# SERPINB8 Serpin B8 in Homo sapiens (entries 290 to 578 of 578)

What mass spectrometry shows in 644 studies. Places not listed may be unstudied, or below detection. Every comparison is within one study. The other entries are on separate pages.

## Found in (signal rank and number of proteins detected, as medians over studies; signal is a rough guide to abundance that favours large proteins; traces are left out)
• fibroblastic foci; #1900 of 2700 (1 study)
• SNU-C5 cells (Homo sapiens with Escherichia coli); #3500 of 9100 (1 study)
• SK-OV-3 cells; #2200 of 3400 (2 studies, 2000 to 2300)
• B cells; #2000 of 2900 (3 studies, 1200 to 2100)
• SH-SY5Y cells; #3400 of 8400 (5 studies, 1200 to 5800)
• A549-ACE2 cells (Homo sapiens with Severe acute respiratory syndrome coronavirus 2); #2900 of 6000 (2 studies, 2300 to 3400)
• pancreatic tumor; #3400 of 8200 (2 studies, 3100 to 3600)
• liver metastasis; #3100 of 7000 (1 study)
• kidney tubules; #2600 of 5000 (1 study)
• jejunal enteroids; #3100 of 6700 (1 study)
• MCF-7 cells; #3200 of 7400 (7 studies, 1400 to 5400)
• embryonic stem cells; #3600 of 9000 (1 study)
• exocrine pancreas parenchyma; #2900 of 5900 (1 study)
• astrocytes (Homo sapiens with Human immunodeficiency virus 1 with Severe acute respiratory syndrome coronavirus 2); #2800 of 5600 (1 study)
• SQ20B cells; #2100 of 3200 (1 study)
• Purkinje cells; #2200 of 3400 (1 study)
• urinary bladder; #2100 of 3100 (2 studies, 1000 to 3100)
• trophectoderm stem cells; #2100 of 3000 (1 study)
• breast tumor; #2500 of 4400 (4 studies, 1900 to 4400)
• RPTEC/TERT1 cells; #2200 of 3300 (2 studies, 1900 to 2600)
• skull; #2500 of 4200 (2 studies, 2100 to 2900)
• colorectal cancer organoids; #3000 of 6200 (1 study)
• MM1 cells; #3000 of 5900 (3 studies, 360 to 3800)
• H441 cells; #3400 of 7700 (2 studies, 3300 to 3500)
• low-grade serous ovarian carcinoma cell lines; #2900 of 5500 (1 study)
• NB4 cells; #2800 of 4900 (2 studies, 2000 to 3500)
• liver sinusoidal endothelial cells; #3300 of 6800 (1 study)
• SCC13 cells; #2600 of 4400 (1 study)
• CHME3 cells; #2400 of 3800 (1 study)
• U251 cells; #2900 of 5400 (1 study)
• HEK293T cells; #3800 of 9100 (4 studies, 1500 to 4600)
• SET-2 cells; #3100 of 5900 (1 study)
• NCI-H1568 cells; #3400 of 7200 (1 study)
• SK-N-SH cells (Homo sapiens with Severe acute respiratory syndrome coronavirus 2); #2800 of 4600 (1 study)
• choroid plexus organoids; #3200 of 6300 (1 study)
• glioma stem cells; #3800 of 8500 (2 studies, 2900 to 4700)
• cerebral organoids; #3200 of 6100 (1 study)
• CD4+ T cells; #3600 of 7700 (2 studies, 2000 to 5200)
• LS180 cells; #4300 of 11000 (1 study)
• BT40 cells; #2800 of 4600 (1 study)
• DKFZ-BT40 cells; #3100 of 5600 (1 study)
• oral squamous cell carcinoma; #2800 of 4600 (1 study)
• pelvis bone marrow; #3100 of 5500 (1 study)
• A549-ACE2 cells; #3200 of 6000 (2 studies, 2900 to 3500)
• AsPC-1 cells; #3400 of 6700 (1 study)
• induced neurons; #3600 of 7600 (3 studies, 3100 to 5200)
• pancreatic duct-like organoids; #2700 of 4200 (1 study)
• cancer cell lines; #3400 of 6600 (1 study)
• hepatic stellate cells; #3400 of 6400 (1 study)
• SUM159PT cells; #3100 of 5600 (4 studies, 2300 to 3500)
• HCT116 cells; #3700 of 7900 (8 studies, middle half 2500 to 4600)
• GP2d cells; #3300 of 6200 (1 study)
• mesenchymal stem cells; #3100 of 5400 (2 studies, 1800 to 4500)
• peripheral blood leukocytes; #2700 of 4100 (1 study)
• lymphoma cell lines; #4100 of 9100 (1 study)
• iPSC-derived midbrain dopaminergic neurons; #3500 of 6800 (2 studies, 2700 to 4300)
• ovarian tumor; #3600 of 6800 (2 studies, 3500 to 3700)
• DU145 cells; #3400 of 6200 (2 studies, 3000 to 3900)
• A549 cells (Homo sapiens with Severe acute respiratory syndrome coronavirus 2); #3400 of 6000 (2 studies, 3100 to 3700)
• rectal cancer; #2800 of 4000 (1 study)
• CD4+ CAR-T cells; #3100 of 5100 (1 study)
• RC-K8 cells; #3900 of 7800 (1 study)
• HK-2 cells (Homo sapiens with Severe acute respiratory syndrome coronavirus 2); #2900 of 4300 (1 study)
• anterior lens capsule; #3300 of 5500 (1 study)
• A549-ACE2 cells (Homo sapiens with Severe acute respiratory syndrome-related coronavirus); #3400 of 5700 (1 study)
• Kasumi-1 cells; #3500 of 5900 (1 study)
• vertebra bone marrow; #3400 of 5400 (1 study)
• NCI-H660 cells; #4400 of 9500 (1 study)
• myocardium; #3500 of 6000 (1 study)
• MDA-MB-231-LM2 cells; #3400 of 5600 (1 study)
• A549 cells; #4000 of 7500 (14 studies, middle half 3200 to 4700)
• UT-7 cells; #3500 of 5900 (1 study)
• metastatic pancreatic ductal adenocarcinoma tumor; #3900 of 7000 (1 study)
• Hs 578T cells; #3500 of 5600 (2 studies, 3200 to 3800)
• SW480 cells; #4100 of 7900 (5 studies, 1600 to 5000)
• exocrine pancreas; #3600 of 5800 (2 studies, 3100 to 4000)
• SKOV3-IP1 cells; #3700 of 6300 (1 study)
• colon; #3600 of 5800 (2 studies, 2400 to 4800)
• enteroids; #3800 of 6300 (1 study)
• SK-MEL-239 cells; #3200 of 4700 (1 study)
• RS4;11 cells; #3600 of 5800 (1 study)
• jejunal enterocytes; #3800 of 6200 (1 study)
• tumor pericytes; #3600 of 5600 (1 study)
• colon mucosa; #3400 of 4900 (1 study)
• SW1990 cells; #4000 of 7000 (1 study)
• LS1034 cells; #4300 of 7900 (1 study)
• H4 cells; #3500 of 5100 (1 study)
• LS174T cells; #3800 of 6000 (1 study)
• NCI-H1975 cells; #4400 of 7900 (1 study)
• aortic smooth muscle cells; #3600 of 5300 (1 study)
• SEM cells; #4600 of 8100 (1 study)
• Panc 10.05 cells; #3700 of 5500 (1 study)
• KG-1a cells; #3900 of 6000 (1 study)
• RCC4 cells; #4100 of 6300 (1 study)
• cultured cancer cells; #4800 of 8300 (1 study)
• proximal tubular epithelial cells; #4200 of 6400 (1 study)
• GAMG cells; #4500 of 7400 (1 study)
• HPAC cells; #4100 of 6100 (1 study)
• VL-17A cells; #4200 of 6100 (1 study)
• MFM223 and MDA-MB-231 cells; #4400 of 6900 (1 study)
• HEK293 cells; #5000 of 8700 (5 studies, 2000 to 7300)
• SNU-423 cells; #4400 of 6600 (1 study)
• OPM-2 cells; #4900 of 8100 (1 study)
• LP-1 cells; #4900 of 8100 (1 study)
• iPSC-derived astrocytes (Homo sapiens with JC polyomavirus); #4800 of 7600 (1 study)
• EBC-1 cells; #4700 of 7100 (1 study)
• BT-549 cells; #4700 of 7000 (3 studies, 3200 to 4900)
• SaOS-2 cells; #4700 of 7000 (1 study)
• retinal pigment epithelium; #4800 of 7100 (1 study)
• iPSC-derived neurons; #4900 of 7600 (2 studies, 4500 to 5400)
• SW620 cells; #5100 of 7900 (1 study)
• HMC3 cells; #5200 of 8200 (1 study)
• colon organoids; #5000 of 7500 (1 study)
• lentoid bodies; #5500 of 8700 (1 study)
• MDA-MB-468 cells; #5900 of 8800 (2 studies, 4500 to 7200)
• prostate cancer cells; #6300 of 9600 (1 study)

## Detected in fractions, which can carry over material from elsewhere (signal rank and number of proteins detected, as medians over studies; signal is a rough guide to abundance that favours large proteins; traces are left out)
• skin, amyloid fibril extract; #52 of 1900 (1 study)
• fibroblasts, cytosol; #560 of 6100 (1 study)
• fibroblasts, cytosol (Homo sapiens with Murine respirovirus); #590 of 5900 (1 study)
• fibroblasts, culture medium; #330 of 1700 (1 study)
• colorectal cancer organoids, culture medium; #620 of 3700 (1 study)
• HUVEC, culture medium; #700 of 3100 (1 study)
• HPDE cells, culture medium; #560 of 2000 (1 study)
• engineered vascular tissue, soluble extract; #1300 of 8100 (1 study)
• nasal epithelial cells, mucus; #960 of 4000 (1 study)
• MCF7 cells, extracellular vesicles; #790 of 2600 (1 study)
• lung cancer cell lines, culture medium; #990 of 4100 (1 study)
• foreskin fibroblasts, cytoplasm; #1200 of 5900 (1 study)
• engineered vascular tissue, ECM-enriched extract (guanidine); #1400 of 7800 (1 study)
• IMR-90 cells, soluble fraction; #1400 of 7100 (1 study)
• bronchial epithelial cells, mucus; #1100 of 4000 (1 study)

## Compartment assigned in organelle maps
• cytosol; U2OS cells, NCI-H2009 cells, SGBS adipocytes, SGBS preadipocytes, THP-1 cells, iNeurons

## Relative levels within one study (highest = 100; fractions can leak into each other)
• pleura cancer cell lines 100, thyroid cancer cells 73, stomach cancer cell lines 45, urinary tract cancer cells 41, down to soft tissue cancer cell lines 12
• BT-549 cells 100, HCC70 cells 43, HCC1954 cells 34, HCC1937 cells 27, down to LCC2 cells 13
• SUM149PT cells 100, HCC1143 cells 47, HCC38 cells 45, BT-20 cells 22, down to HCC1419 cells 11
• BT-549 cells 100, MDA-MB-231 cells 83, SUM185PE cells 36, HCC1937 cells 35, down to HCC1599 cells 25
• Kupffer cells 100, hepatic stellate cells 19, liver sinusoidal endothelial cells 18, hepatocytes 3
• foreskin fibroblasts 100, embryoid bodies 11, induced pluripotent stem cells 8
• RKO cells 100, HT-29 cells 33, induced pluripotent stem cells 15
• foreskin fibroblasts 100, embryoid bodies 34, embryonic stem cells 28
• foreskin fibroblasts 100, embryoid bodies 31, embryonic stem cells 31
• MM1 cells 100, OCI-AML2 cells 83, SIG-M5 cells 66, OCI-AML3 cells 35, down to SD-1 cells 1
• SK-MEL-1 cells 100, G-361 cells 86, A375 cells 80, RPMI-7951 cells 66, down to SH-4 cells 32
• Jurkat cells 100, Kasumi-10 cells 93, TMD5 cells 68, NALL-1 cells 62, down to COG-LL-394h cells 3
• HUVEC 100, iPSC-derived endothelial cells 36, induced pluripotent stem cells 2
• Jurkat cells 100, SK-N-AS cells 60, CAL-33 cells 31, HEK293T cells 19
• stromal vascular fraction 100, white adipose tissue 30, adipocytes 26
• RPE1 cells 100, U2OS cells 57, HCT116 cells 14, HEK293T cells 3
• SNU-387 cells 100, PLC/PRF/5 cells 95, Hep3B cells 45, HuH-1 cells 42, down to Huh7 cells 16
• NCI-H2030 cells 100, LPS141 cells 87, BLM cells 79, SK-MEL-147 cells 76, down to MCF7 cells 5
• lung cancer cell lines culture medium 100, cancer-associated fibroblasts culture medium 62, pancreatic cancer cell lines culture medium 51, colorectal cancer cell lines culture medium 46
• MIA PaCa-2 cells 100, AsPC-1 cells 52, SW1990 cells 32, Panc 10.05 cells 31, down to HPAC cells 28
• RKO cells 100, Jurkat cells 98, U2OS cells 97, A549 cells 8, down to HEK293 cells 1
• SNU-387 cells 100, PLC/PRF/5 cells 95, Hep3B cells 46, HuH-1 cells 43, down to Huh7 cells 16
• NCI-H23 cells culture medium 100, NCI-H1975 cells culture medium 29, NCI-H1437 cells culture medium 21
• NOMO-1 cells 100, K562 cells 65, MOLM-16 cells 45

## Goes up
• riboflavin-deficient vs 1 µM riboflavin medium, 144 h — human A375 melanoma cells — 1.7x (n=5)
• CR-1-31-B (10 nM, 36 h) vs DMSO — human A375 melanoma cells — 1.9x (n=4)
• CR-1-31-B (10 nM, 36 h) vs DMSO — BRAF-inhibitor-resistant human A375R melanoma cells selected with PLX4032 — 1.7x (n=4)
• BRAF-inhibitor-resistant A375R vs parental A375, both DMSO-treated — BRAF-inhibitor-resistant human A375R melanoma cells selected with PLX4032 vs human A375 melanoma cells — 2x (n=4)
• SARS-CoV-2 infection (24 h) vs uninfected — human A549-ACE2 cells — 1.4x (n=2)
• SARS-CoV-2 infection vs mock — primary human brain astrocytes cultured from healthy cortical tissue — 1.5x (n=3)
• 24 h after induction vs uninduced, both DMSO vehicle — chromatin fraction of human BLaER1 cells — 6.1x (n=3)
• 7 days storage vs immediate processing, citrate tube — large extracellular vesicles isolated from blood plasma of healthy adults — 2.9x (n=3)
• SARS-CoV-2 infection (24 h) vs mock — human Calu-3 cells — 2.5x (n=3)
• tazemetostat vs DMSO, wild-type HIV-1 infection — human CD4+ T cells infected in vitro with wild-type HIV-1 — 1.6x (n=6)
• differentiated cells vs stem cells — differentiated epithelial cells of human colon organoids grown in vitro vs stem cells of human colon organoids grown in vitro — 1.5x (n=3)
• covalent PIN1 inhibitor CL41 vs DMSO — cultured human cells — 1.9x (n=2)
• covalent PIN1 inhibitor CL71 vs DMSO — cultured human cells — 1.5x (n=2)
• YRDC knockdown vs control knockdown, both in high threonine medium — human GSC456 glioblastoma stem cells — 1.7x (n=4)
• conditioned medium from UVA-irradiated NHEK vs from non-irradiated NHEK — human HaCaT keratinocyte cell line — 1.6x (n=7)
• IL-1β vs vehicle control — human HaCaT keratinocyte cell pellets — 2.2x (n=5)
• TNF-α vs vehicle control — human HaCaT keratinocyte cell pellets — 2.1x (n=5)
• KRAS G12D vs wild-type KRAS expression — human HEK293 Flp-In T-REx cells with tetracycline-induced KRAS-APEX2 fusion — 1.6x (n=3)
• KRAS G13D vs wild-type KRAS expression — human HEK293 Flp-In T-REx cells with tetracycline-induced KRAS-APEX2 fusion — 2.9x (n=3)
• hypoxia (1% O2, 1 week) vs normoxia (21% O2) — human HEK293 wild-type cells — 1.8x (n=3)
• doxycycline-induced SPG7 E409Q vs uninduced (DMSO) — human HEK cells with inducible His-tagged SPG7 — 1.7x (n=5)
• PSTK knockout vs wild type — human HT-1080 cells — 1.9x (n=5)
• PSTK knockout vs wild type, both treated with BSO — human HT-1080 cells — 1.9x (n=5)
• PHD2 and GSTP1 double knockout vs control — human HT29 colorectal cancer cells — 2.4x (n=3)
• Ngn2-induced neurons (18 days) vs hiPSCs — human hiPSC-derived Ngn2-induced neurons vs human hiPSCs — 9.3x (n=2)
• day 1 vs day 0 of neuronal differentiation — H9 human embryonic stem cells differentiating into induced neurons by NGN2 induction — 1.4x (n=2)
• day 6 vs day 0 of neuronal differentiation — H9 human embryonic stem cells differentiating into induced neurons by NGN2 induction — 1.8x (n=2)
• day 8 vs day 0 of neuronal differentiation — H9 human embryonic stem cells differentiating into induced neurons by NGN2 induction — 2.7x (n=2)
• day 10 vs day 0 of neuronal differentiation — H9 human embryonic stem cells differentiating into induced neurons by NGN2 induction — 3.1x (n=2)
• day 12 vs day 0 of neuronal differentiation — H9 human embryonic stem cells differentiating into induced neurons by NGN2 induction — 3.3x (n=2)
• day 7 of neuronal induction vs undifferentiated iPSCs — human iPSC-derived cells carrying doxycycline-inducible NGN2, cultured feeder-free — 1.7x (n=3)
• day 14 of neuronal induction vs undifferentiated iPSCs — human iPSC-derived cells carrying doxycycline-inducible NGN2, cultured feeder-free — 2.2x (n=3)
• TNFα and IL-1β stimulation (14 days) vs unstimulated — small extracellular vesicles from the supernatant of human iPSC-derived astrocytes — 2.2x (n=5)
• iPSC-derived endothelial cells (day 21) vs undifferentiated iPSCs — human iPSC-derived endothelial cells vs human induced pluripotent stem cells — 20x (n=3)
• day 17 of differentiation vs day 0 — human induced pluripotent stem cells differentiated into keratinocytes in culture — 4.6x (n=5)
• day 10 of neuronal differentiation vs undifferentiated iPSCs — human KOLF2.1J iPSCs differentiated into neurons in culture — 2.5x (n=5)
• day 14 of neuronal differentiation vs undifferentiated iPSCs — human KOLF2.1J iPSCs differentiated into neurons in culture — 2.6x (n=5)
• day 21 of neuronal differentiation vs undifferentiated iPSCs — human KOLF2.1J iPSCs differentiated into neurons in culture — 2.2x (n=5)
• day 28 of neuronal differentiation vs undifferentiated iPSCs — human KOLF2.1J iPSCs differentiated into neurons in culture — 2.7x (n=5)
• erdafitinib-resistant vs parental — human JMSU1 bladder cancer cells — 3.1x (n=3)
• chronic BRAF-inhibitor resistant vs parental, both DMSO-treated — human K029A melanoma cells — 2.9x (n=3)
• lymphocyte-rich hepatocellular carcinoma vs adjacent normal tissue — formalin-fixed paraffin-embedded liver tissue from patients with hepatocellular carcinoma — 1.8x (n=13)
• compound T (48 h) vs DMSO — human LNCaP cells — 6.9x (n=3)
• FGF2 (24 h) vs control — human MCF-7 breast cancer cells — quantified only in FGF2 24 h (n=3)
• FGF4 (24 h) vs control — human MCF-7 breast cancer cells — quantified only in FGF4 24 h (n=3)
• Melbourne Medium vs conventional DMEM, both in 2D culture — human MDA-MB-231 breast cancer cells — 1.5x (n=4)
• doxycycline-induced EWSR1-FLI1 knockdown vs untreated — human MHH-ES-1 Ewing sarcoma cells with doxycycline-inducible EWSR1-FLI1 shRNA — 2.5x (n=3)
• JPH203 plus MK-2206 vs JPH203 alone — human MIA PaCa-2 pancreatic cancer cells — 1.3x (n=3)
• E14 (1 µM, 18 h) vs DMSO — human MM.1S multiple myeloma cells — 2.8x (n=4)
• 100 nM crenolanib vs DMSO control — extracellular vesicles secreted by human MOLM-14 acute myeloid leukemia cells — 1.3x (n=3)
• M2c (M-CSF, then IL-10) vs M1 (GM-CSF, then LPS and IFN-γ) — primary human monocyte-derived macrophages differentiated in vitro from blood CD14+ monocytes — 2.9x (n=4)
• compound T (48 h) vs DMSO — human NCI-H660 cells — 1.5x (n=3)
• doxycycline-induced CDS2 knockout vs DMSO vehicle — human OMM2.5 uveal melanoma cells expressing Cas9 with a doxycycline-inducible CDS2 sgRNA — 1.8x (n=3)
• triciribine (24 h) vs DMSO (24 h) — human P12-ICHIKAWA T-cell acute lymphoblastic leukemia cells — 1.4x (n=4)
• 5 uM brequinar (7 days) vs DMSO — human PaTu-8902 pancreatic cancer cells — 2.6x (n=3)
• compound T (48 h) vs DMSO — human PC3 cells — 2.5x (n=3)
• STAU1 knockdown vs control — human RD embryonal rhabdomyosarcoma cells — 2.2x (n=3)
• doxycycline-induced EWSR1-FLI1 knockdown vs untreated — human RD-ES Ewing sarcoma cells with doxycycline-inducible EWSR1-FLI1 shRNA — 1.6x (n=3)
• 12 h after enzymatic dissociation vs undissociated monolayer — human induced pluripotent stem cell-derived retinal pigment epithelium monolayers — 1.6x (n=3)
• 48 h after enzymatic dissociation vs undissociated monolayer — human induced pluripotent stem cell-derived retinal pigment epithelium monolayers — 1.7x (n=3)
• 10 µM TBBPA vs DMSO (8 days) — in vitro differentiated human SGBS adipocytes — 2.4x (n=4)
• 10 µM TCBPA vs DMSO (8 days) — in vitro differentiated human SGBS adipocytes — 1.7x (n=4)
• differentiation for 10 days vs undifferentiated, wild type — human SH-SY5Y neuroblastoma cells — 2.2x (n=3)
• 10-fold excess cysteine vs complete medium (24 h) — human SKBR3 cells — 3.1x (n=3)
• abrocitinib 4 weeks vs before treatment, lesional skin — skin tape strips from adults with moderate-to-severe atopic dermatitis, abrocitinib arm — 1.8x (n=11)
• 500 nM decitabine vs untreated — human SKOV3-IP1 ovarian cancer cells — 2x (n=3)
• prostratin vs untreated — human U1 promonocytic cells latently infected with HIV-1 — 1.4x (n=3)
• DON plus prostratin vs untreated — human U1 promonocytic cells latently infected with HIV-1 — 1.3x (n=3)
• temozolomide for 6 days vs untreated — human U251 glioblastoma cells under continuous temozolomide treatment — 1.6x (n=5)
• Nutlin-3a (24 h) vs DMSO, in RFX7 knock-out cells — human U2OS osteosarcoma cells — 1.5x (n=10)
• 100 mM ethanol for 48 h vs untreated — human VL-17A cells (HepG2 derivative overexpressing alcohol dehydrogenase and CYP2E1) — 2.7x (n=5)

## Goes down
• 22Rv1 prostate cancer cells vs benign RWPE-1 cells, both in MEM — human 22Rv1 prostate cancer cells vs human RWPE-1 benign prostate epithelial cells — 9.2x (n=3)
• thalidomide-degrader-resistant vs parental — human A1847 ovarian cancer cells — 2.1x (n=4)
• 3D culture vs 2D adherent culture, control shGFP cells — human A673 Ewing sarcoma cells — 1.3x (n=3)
• TGS1 knockdown vs control shRNA — human acute myeloid leukaemia cells — 1.5x (n=3)
• term vs second trimester gestation — extracellular vesicles isolated from human amniotic fluid — 1.7x (n=6)
• EBV infection (2 days) vs uninfected — primary B cells isolated from human peripheral blood and cultured — 1.6x (n=3)
• EBV infection (4 days) vs uninfected — primary B cells isolated from human peripheral blood and cultured — 2.5x (n=3)
• EBV infection (7 days) vs uninfected — primary B cells isolated from human peripheral blood and cultured — 2.6x (n=3)
• EBV infection (14 days) vs uninfected — primary B cells isolated from human peripheral blood and cultured — 2.5x (n=3)
• EBV infection (28 days) vs uninfected — primary B cells isolated from human peripheral blood and cultured — 2.8x (n=3)
• ARDS vs healthy control — sorted CD14++CD16- classical blood monocytes of adults — 1.9x (n=4)
• BT-549 triple-negative breast cancer cells vs non-tumorigenic MCF-10A cells — human BT-549 breast cancer cells vs human MCF-10A breast epithelial cells — 4.1x (n=9)
• 3D culture vs 2D culture — human C3A hepatocellular carcinoma cells — 2.4x (n=3)
• STBD1 siRNA knockdown vs control siRNA — human clear cell renal cell carcinoma (ccRCC) cell line cells — 1.5x (n=3)
• 96 h after BCR stimulation vs before stimulation — primary chronic lymphocytic leukemia B cells from peripheral blood of patients, cultured ex vivo — 1.9x (n=6)
• 14 days of differentiation (PBS) vs undifferentiated — human neural stem cells differentiated in culture for 14 days vs human neural stem cells in culture — 2.1x (n=3)
• 120 days of differentiation vs undifferentiated stem cells — human neocortex-derived neuroepithelial stem cell cultures — 1.9x (n=2)
• late basophilic stage vs proerythroblast/early basophilic stage — FACS-sorted erythroid cells from in vitro differentiation of human CD34+ hematopoietic stem and progenitor cells — 1.5x (n=4)
• MG132 (from 2 h after infection) vs no MG132, in vaccinia virus infection at 12 h — human HFFF-TERT fibroblasts — 1.4x (n=3)
• iPSC 201B7 vs parental dermal fibroblasts — human induced pluripotent stem cells 201B7 vs human dermal fibroblasts HDF1388 in culture — quantified only in Fibroblasts (n=3)
• differentiation day 3 (72 h) vs proliferating myoblasts (day -1) — immortalized human KM155C25 skeletal muscle satellite cells — 1.3x (n=3)
• differentiation day 4 (96 h) vs proliferating myoblasts (day -1) — immortalized human KM155C25 skeletal muscle satellite cells — 1.5x (n=3)
• LNCaP prostate cancer cells vs benign RWPE-1 cells, both in MEM — human LNCaP prostate cancer cells vs human RWPE-1 benign prostate epithelial cells — 4.5x (n=3)
• M1 macrophages vs monocytes — monocyte-derived myeloid cells from healthy human blood donors vs monocytes from healthy human blood donors — 2.9x (n=3)
• M2 macrophages vs monocytes — monocyte-derived myeloid cells from healthy human blood donors vs monocytes from healthy human blood donors — 3.4x (n=3)
• palbociclib (7 days) vs DMSO, serum-free medium for the last 24 h — human MDA-MB-231 breast cancer cells — 1.5x (n=3)
• MDA-MB-231 triple-negative breast cancer cells vs non-tumorigenic MCF-10A cells — human MDA-MB-231 breast cancer cells vs human MCF-10A breast epithelial cells — 5.3x (n=9)
• day 10 vs day 1 of differentiation, without IGF1 — primary human myotubes differentiated in culture from skeletal muscle myoblasts in serum-free medium — 2.1x (n=4)
• day 10 vs day 1 of differentiation, with IGF1 — primary human myotubes differentiated in culture from skeletal muscle myoblasts in serum-free medium — 2.4x (n=4)
• ALKAL2 with lorlatinib vs ALKAL2 alone, 24 h — human NB1 neuroblastoma cells — 1.8x (n=2)
• PRLX-93936 (500 nM, 10 h) vs DMSO — human PANC-1 pancreatic cancer cells — 2x (n=3)
• doxycycline-induced EWSR1-FLI1 knockdown vs untreated — human POE Ewing sarcoma cells with doxycycline-inducible EWSR1-FLI1 shRNA — 1.7x (n=3)
• vemurafenib-resistant vs vemurafenib-sensitive parental cells — human RKO colon carcinoma cells — 1.7x (n=7)
• 3% FBS vs 10% FBS, both with retinoic acid for 6 days — human SH-SY5Y neuroblastoma cells — quantified only in high RA d6 (n=3)
• primary ciliary dyskinesia vs cystic fibrosis before therapy — sputum of adults and adolescents — 1.6x (n=29)
• SW620 vs SW480 cells — human SW620 colorectal adenocarcinoma cells vs human SW480 colorectal adenocarcinoma cells — 1.5x (n=3)
• TNF plus cycloheximide (4 h) vs before treatment — culture supernatant of human THP-1 cells — 2.1x (n=4)
• TNF plus cycloheximide (24 h) vs before treatment — culture supernatant of human THP-1 cells — 3.1x (n=4)

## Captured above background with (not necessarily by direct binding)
• sHA1 pull-down vs biotin alone — pull-downs with NeutrAvidin beads from lysates of human bone marrow stromal cells — quantified only in sHA1 (n=5)
• nanoparticle set B enrichment vs no nanoparticles — human cerebrospinal fluid peptides in the flow-through of mixed-mode anion exchange glycopeptide enrichment — quantified only in Nanoparticle B (n=2)
• wild-type (0 h) CK1α pull-down vs CK1α knockout — anti-CK1α immunoprecipitates from human cultured cells — 2.2x (n=4)
• wild-type (2 h) CK1α pull-down vs CK1α knockout — anti-CK1α immunoprecipitates from human cultured cells — 2.3x (n=4)
• NEK5-BioID pull-down vs empty-vector BioID — streptavidin pull-downs of biotinylated proteins from human MCF-10A breast epithelial cells stably expressing BioID fusions — quantified only in NEK5-BioID (n=3)
• 673A-MA probe pull-down vs DMSO no-probe control — streptavidin pull-downs from human cells with doxycycline-induced NRAS Q61R expression after 14 days of senescence induction — 8.2x (n=4)

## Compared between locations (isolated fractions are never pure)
• late vs early endosomes, infected without amphotericin B — Homo sapiens A549 cells — 2.3x higher (n=3)
• primary adipocytes vs stromal vascular fraction — Homo sapiens — 3.5x lower (n=7)
• immune-enriched vs tumor-enriched cellular neighborhood — archival FFPE triple-negative breast cancer tissue, laser-microdissected cellular neighborhoods — 2.8x higher (n=4)
• nucleus vs cytosol, resting cells — Homo sapiens CD4+ T cells — 6.1x lower (n=3)
• membrane/organelle fraction vs cytosol, resting cells — Homo sapiens CD4+ T cells — 3.8x lower (n=3)
• fibroblastic foci vs IPF alveoli — laser-capture microdissected formalin-fixed lung tissue from humans — 3.8x lower (n=12)
• fibroblasts vs iPSCs — Homo sapiens — 12x higher (n=3)
• foreskin fibroblasts vs H9 embryonic stem cells — Homo sapiens — 3.5x higher (n=3)
• foreskin fibroblasts vs HS980 embryonic stem cells — Homo sapiens — 3.2x higher (n=3)
• nuclear vs cytoplasmic fraction, mock-infected — Homo sapiens foreskin fibroblasts — 3.9x lower (n=3)
• immortalized HCMEC/D3 cells vs primary HBMVEC — Homo sapiens — 1.6x lower (n=3)
• HLE cells vs PH5CH hepatocytes — Homo sapiens — 1.5x lower (n=3)
• HT-29 cells vs iPSCs — Homo sapiens — 2.2x higher (n=3)
• HUVECs vs iPSCs — Homo sapiens — 46x higher (n=3)
• liver sinusoidal endothelial cells vs hepatocytes — Homo sapiens — 5x higher (n=3)
• monocytes vs CD8+ T cells — Homo sapiens — 5.2x higher (n=4)
• RKO cells vs iPSCs — Homo sapiens — 6.4x higher (n=3)
• whole adipose tissue vs stromal vascular fraction — Homo sapiens — 3x lower (n=7)